## SAUSA300_2236 (Acyl-CoA dehydrogenase), Staphylococcus aureus

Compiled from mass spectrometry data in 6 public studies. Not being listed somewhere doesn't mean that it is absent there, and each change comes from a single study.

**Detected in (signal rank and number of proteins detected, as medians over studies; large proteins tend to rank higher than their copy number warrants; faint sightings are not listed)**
  cultured cells [#760 of 1500 (5 studies, 550 to 1000)]

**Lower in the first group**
  Staphylococcus aureus USA300 LAC wild-type cells grown in TSB | 500 µM 2,2-dipyridyl (6 h) vs untreated | 2.2-fold (n=3)
  Staphylococcus aureus USA300 Lac (JE2) cells | 6 µM L15 (5 h) vs DMSO | 1.9-fold (n=4)
  Staphylococcus aureus JE2 (MRSA) cultures grown on agar | growth on bovine serum vs growth on BHI | 2-fold (n=5)
  Staphylococcus aureus JE2 (MRSA) cultures grown on agar | growth in milk vs growth on BHI | 3.5-fold (n=5)